**Neutral lipids and sphingolipids in the canine cancer cell line Tyler2 (positive-ion lipidomics)**

Tyler2 is one of a set of canine tumour cell lines characterised for ferroptosis sensitivity and lipid content. Untreated cells grown in RPMI with fetal bovine serum were collected, washed and extracted with a methyl-tert-butyl ether two-phase method. Positive-ion reversed-phase LC-MS then measured neutral lipids and sphingolipids.

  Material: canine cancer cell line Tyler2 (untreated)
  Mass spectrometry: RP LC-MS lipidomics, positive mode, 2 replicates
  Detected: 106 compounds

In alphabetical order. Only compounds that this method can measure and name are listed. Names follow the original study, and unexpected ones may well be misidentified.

| name | found in |
| --- | --- |
| Cer 18:0;O2/16:0 | 2/2 |
| Cer 18:0;O2/24:1 | 1/2 |
| Cer 18:1;O/22:0 | 2/2 |
| Cer 18:1;O/24:0 | 2/2 |
| Cer 18:1;O/24:1 | 2/2 |
| Cer 18:1;O/26:1 (tentative) | 1/2 |
| Cer 18:1;O2/14:0 | 2/2 |
| Cer 18:1;O2/16:0 | 2/2 |
| Cer 18:1;O2/22:0 | 2/2 |
| Cer 18:1;O2/22:1 | 2/2 |
| Cer 18:1;O2/24:0 | 2/2 |
| Cer 18:1;O2/24:1 | 2/2 |
| Cer 18:2;O2/16:0 | 2/2 |
| Cer 18:2;O2/22:0 | 2/2 |
| Cer 18:2;O2/24:0 | 2/2 |
| Coenzyme Q10 | 2/2 |
| DG 14:0_16:0 | 2/2 |
| DG 14:0_16:1 | 2/2 |
| DG 15:0_15:0 | 2/2 |
| DG 16:0_16:0 | 2/2 |
| DG 16:0_16:1 | 2/2 |
| DG 16:0_17:1 | 2/2 |
| DG 16:0_18:0 | 2/2 |
| DG 16:0_18:1 | 2/2 |
| DG 16:0_20:3 | 2/2 |
| DG 16:0_20:4 | 2/2 |
| DG 16:0_22:1 | 2/2 |
| DG 16:0_24:1 | 2/2 |
| DG 16:1_16:1 | 2/2 |
| DG 16:1_18:1 | 2/2 |
| DG 16:1_24:0 | 1/2 |
| DG 17:2_18:0 | 2/2 |
| DG 18:0_18:0 | 2/2 |
| DG 18:0_18:1 | 2/2 |
| DG 18:0_20:2 | 2/2 |
| DG 18:0_20:4 | 2/2 |
| DG 18:0_22:3 (tentative) | 2/2 |
| DG 18:0_22:4 | 2/2 |
| DG 18:0_22:5 | 2/2 |
| DG 18:1_18:1 | 2/2 |
| DG 18:1_18:2 | 2/2 |
| DG 18:1_19:1 | 1/2 |
| DG 18:1_20:2 | 2/2 |
| DG 18:1_20:4 | 2/2 |
| DG 18:1_22:1 | 2/2 |
| DG 18:1_22:2 | 2/2 |
| DG 18:1_22:3 (tentative) | 2/2 |
| DG 18:1_22:4 | 2/2 |
| DG 18:1_22:5 | 2/2 |
| DG 18:1_22:6 | 2/2 |
| DG 18:1_24:0 | 1/2 |
| DG 18:1_24:1 | 2/2 |
| Hex2Cer 18:1;O2/16:0 | 2/2 |
| Hex2Cer 18:1;O2/24:0 | 2/2 |
| Hex2Cer 18:1;O2/24:1 | 2/2 |
| Hex3Cer 18:1;O2/24:0 | 2/2 |
| Hex3Cer 18:1;O2/24:1 | 2/2 |
| HexCer 18:1;O2/16:0 | 2/2 |
| HexCer 18:1;O2/22:0 | 2/2 |
| HexCer 18:1;O2/23:0 | 1/2 |
| HexCer 18:1;O2/24:0 | 2/2 |
| HexCer 18:1;O2/26:1 | 2/2 |
| HexCer 18:2;O2/16:0 | 2/2 |
| SM 32:0;O2 | 2/2 |
| SM 32:1;O2 | 2/2 |
| SM 32:2;O2 | 2/2 |
| SM 33:1;O2 | 2/2 |
| SM 34:0;O2 | 2/2 |
| SM 34:1;O2 | 2/2 |
| SM 34:2;O2 | 2/2 |
| SM 35:1;O2 | 2/2 |
| SM 36:1;O2 | 2/2 |
| SM 36:2;O2 | 2/2 |
| SM 40:1;O2 | 2/2 |
| SM 41:1;O2 | 2/2 |
| SM 42:1;O2 | 2/2 |
| SM 42:2;O2 | 2/2 |
| SM 42:3;O2 | 2/2 |
| SM 44:2;O2 | 2/2 |
| ST 27:1;O | 2/2 |
| ST 27:2;O | 2/2 |
| TG 12:0_12:0_16:0 | 1/2 |
| TG 12:0_14:0_16:0 | 2/2 |
| TG 13:0_14:0_16:0 | 2/2 |
| TG 14:0_14:0_16:0 | 2/2 |
| TG 14:0_14:0_16:1 | 2/2 |
| TG 14:0_14:1_16:1 | 1/2 |
| TG 14:0_15:0_16:0 | 2/2 |
| TG 14:0_15:0_18:1 | 2/2 |
| TG 14:0_15:0_18:4 | 2/2 |
| TG 14:0_16:0_16:0 | 2/2 |
| TG 14:0_16:0_16:1 | 2/2 |
| TG 14:0_16:0_18:1 | 2/2 |
| TG 14:0_16:1_16:1 | 2/2 |
| TG 14:0_16:1_17:1 | 2/2 |
| TG 14:0_16:1_18:1 | 2/2 |
| TG 15:0_16:0_18:1 | 2/2 |
| TG 15:0_16:1_18:1 | 2/2 |
| TG 16:0_16:0_16:0 | 2/2 |
| TG 16:0_16:0_18:0 | 2/2 |
| TG 16:0_16:0_18:1 | 2/2 |
| TG 16:0_16:1_18:1 | 2/2 |
| TG 16:0_17:0_18:0 | 1/2 |
| TG 16:0_18:0_18:1 | 2/2 |
| TG 16:0_18:0_20:0 | 2/2 |
| TG 16:0_18:1_18:1 | 2/2 |

Free sterols (ST 27:1;O, consistent with cholesterol) are detected in this line. The triacylglycerols mostly carry saturated and monounsaturated chains, largely of 12 to 18 carbons.